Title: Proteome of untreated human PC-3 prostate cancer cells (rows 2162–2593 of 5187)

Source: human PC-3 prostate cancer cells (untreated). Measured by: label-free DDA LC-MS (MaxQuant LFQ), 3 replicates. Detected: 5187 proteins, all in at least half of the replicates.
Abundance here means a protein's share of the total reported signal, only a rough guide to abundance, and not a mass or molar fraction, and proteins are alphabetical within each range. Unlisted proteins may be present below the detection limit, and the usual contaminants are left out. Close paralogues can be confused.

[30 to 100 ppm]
- AAK1
- AATF
- ABRACL
- ACADS
- ACOT8
- ACP6
- ACSF3
- ADPGK
- AGL
- AIDA
- ALDH5A1
- ANKFY1
- ANKHD1
- ARAP1
- ARFIP2
- ARID1A
- ARL2
- ATP11C
- ATP6V0D1
- BCAR1
- BCAR3
- BLOC1S3
- CBFB
- CCDC86
- CD151
- CD55
- CDK4
- CDKN2AIP
- CHMP5
- CLASP1
- CLASP2
- CLCC1
- CLIP2
- CLPTM1L
- CMAS
- CMTR1
- CNOT9
- COA3
- COPG2
- COX7A2
- CPD
- CPS1
- CRNKL1
- CRTAP
- CSNK1A1
- CSRP2
- CTBP2
- CZIB
- DBT
- DCTN3
- DCUN1D1
- DCXR
- DDX41
- DDX52
- DDX56
- DHX16
- DNAJA3
- DNAJC3
- DNAJC7
- ECE1
- EIF2B5
- EIF4G3
- ELP1
- EMC3
- EMC7
- EPN1
- EXOC3
- EXOC5
- EXOSC2
- EXOSC7
- FAM98A
- FECH
- FERMT1
- FIS1
- FKBP15
- FKBP8
- FLAD1
- FLYWCH2
- FRYL
- GBA1
- GCLM
- GNB2
- GPX1
- GRIPAP1
- HAGH
- HAT1
- HDAC2
- HMGCL
- HNRNPH2
- HPGD
- HPS5
- HSPA4L
- ICAM1
- IDH3G
- IRF2BPL
- ITCH
- KANK2
- KNTC1
- KPNA3
- LAMB3
- LARP4
- LBR
- LCLAT1
- LEMD2
- LIG3
- LIN7A
- LPCAT1
- LRRC14
- LRRC20
- LRRC8A
- MCU
- MED17
- MEMO1
- MFF
- MMUT
- MRPL11
- MRPL19
- MRPL3
- MRPL38
- MRPS2
- MRPS24
- MSH6
- MSMP
- MT-ATP8
- MYEF2
- MYO9B
- NARS2
- NBAS
- NCAPH
- NDUFA4
- NDUFA6
- NDUFB4
- NDUFC2/NDUFC2-KCTD14
- NDUFS7
- NDUFS8
- NDUFV2
- NEDD4L
- NELFB
- NEMF
- NFIX
- NMD3
- NOL10
- NOP10
- NTPCR
- NUP37
- NUP43
- OGA
- OS9
- OSBPL1A
- PAPSS2
- PAWR
- PBXIP1
- PDE4DIP
- PDLIM4
- PEX11B
- PIK3R4
- PIN4
- PIR
- PITHD1
- PKN2
- PLXNB2
- PNO1
- POLDIP3
- POLE3
- PPAN
- PPIH
- PPL
- PPP2R5E
- PPP4C
- PPP5C
- PREB
- PSMD10
- PSMG2
- PTBP3
- PTDSS1
- PUM1
- PURA
- PUS7
- QDPR
- QKI
- QTRT2
- RAB35
- RAB5B
- RABGAP1
- RABGGTA
- RBBP6
- RBM10
- RBM12B
- RBM17
- RBM28
- RDH13
- RELCH
- RHEB
- RING1
- RNF40
- RP2
- RPA2
- RPA3
- RPL7L1
- RPS27L
- RSF1
- SAR1B
- SARG
- SCAF8
- SCAMP1
- SCO1
- SDHC
- SEC11A
- SEC24A
- SEPHS1
- SEPTIN8
- SF3B6
- SH3KBP1
- SLC38A2
- SMAP2
- SNX5
- SPCS1
- SPCS3
- SPTLC1
- SRRM1
- STIM1
- STRN
- STUB1
- STX12
- STX7
- SUN1
- SUPT6H
- SWAP70
- SYNE1
- SYNJ2
- SYNPO
- TACC1
- TBC1D15
- THOC1
- THUMPD3
- TM9SF1
- TM9SF2
- TMED1
- TOLLIP
- TOR1AIP2
- TPM2
- TRA2A
- TRADD
- TRIP11
- TRMT112
- TRNT1
- TST
- TUBA1C
- TXNRD2
- UBFD1
- UBL4A
- VAMP7
- VPS11
- VPS13C
- VPS45
- VRK1
- VTI1B
- WASHC2C/WASHC2A
- WDR46
- WDR87
- WFS1
- YBX3
- YME1L1
- YTHDC1
- ZC3H4
- ZNF207
- ZNF638

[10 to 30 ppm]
- ALDH6A1
- ALG5
- ANK3
- ANKRD28
- APLP2
- APOOL
- ARFGAP3
- ARFIP1
- ARIH1
- ARL3
- ARMC8
- ARMCX3
- ARMT1
- ASCC3
- ATP5MK
- ATPAF1
- ATRX
- AUP1
- BAX
- BCL2L13
- CARS2
- CGN
- CHD2
- CHD3
- CHLSN
- CHMP6
- CIAO2B
- CLNS1A
- COG4
- COPS8
- COX20
- CPSF3
- CRABP2
- CUL4A
- DCAF13
- DCK
- DCUN1D5
- DDX10
- DDX20
- DHCR7
- DHODH
- DHRS7B
- DIDO1
- DNTTIP2
- DRG2
- DYNC2H1
- ELMO2
- ELP3
- ERG28
- EVPL
- EXOC1
- EXOSC6
- FABP4
- FAHD1
- FAHD2A/FAHD2B
- FHOD1
- FKBP5
- FOXRED1
- GLYR1
- GOLIM4
- GOLT1B
- GOSR2
- GRN
- GSDME
- GSTM2
- HBS1L
- HECTD1
- HEXIM1
- HLA-A
- HLTF
- HRAS
- HTATSF1
- IER3IP1
- IFI16
- ILKAP
- IMP3
- INTS3
- IWS1
- KPNA1
- LARP7
- LSG1
- LSM14B
- LYPLA1
- LZTFL1
- MAPKAPK3
- MMGT1
- MPI
- MRPL16
- MRPL17
- MRPL24
- MRPL44
- MRPL45
- MRPS18B
- MRPS25
- MTARC1
- MTCH1
- MTIF2
- MVD
- MYL1/MYL3
- NADK2
- NOL9
- NRBP1
- NUCKS1
- NUMB
- NUP88
- OFD1
- OXA1L
- PACSIN3
- PARN
- PGP
- PLD3
- PRCP
- PSMB8
- QRICH1
- RAB11FIP5
- RAB32
- RBM22
- RETSAT
- RFC3
- RPAP1
- RPP30
- RRAS2
- RRM2
- RUFY1
- SCYL2
- SDF2L1
- SEC62
- SHMT1
- SIPA1L1
- SLC2A1
- SLC38A1
- SLC7A1
- SMAD3
- SMG8
- SP100
- SRC
- SRPK2
- STAM2
- STK10
- STRN3
- TBCE
- TFB2M
- THOC3
- TIAL1
- TIMM8A
- TMED5
- TMEM126A
- TMEM65
- TPBG
- TRIO
- TSPO
- TTC9C
- UBE2E2
- UBE3A
- UBQLN4
- UQCR10
- UQCRQ
- USP47
- UTP6
- VPS51
- WDFY1
- WDR11
- WDR26
- WTAP
- ZC3H11A